## wecB – UDP-N-acetylglucosamine 2-epimerase in Yersinia pestis

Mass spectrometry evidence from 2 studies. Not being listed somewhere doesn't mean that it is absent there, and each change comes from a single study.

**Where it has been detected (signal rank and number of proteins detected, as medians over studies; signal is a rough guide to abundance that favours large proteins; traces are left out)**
• cultured cells  no. 730 of 1600 (1 study)
• flea proventriculus (Yersinia pestis with Xenopsylla cheopis)  no. 890 of 1300 (1 study)

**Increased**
• Yersinia pestis KIM10+ grown in LB broth at 37 °C to mid-exponential phase; hdfR deletion vs wild type, grown at 37 °C: 1.5x (n=5)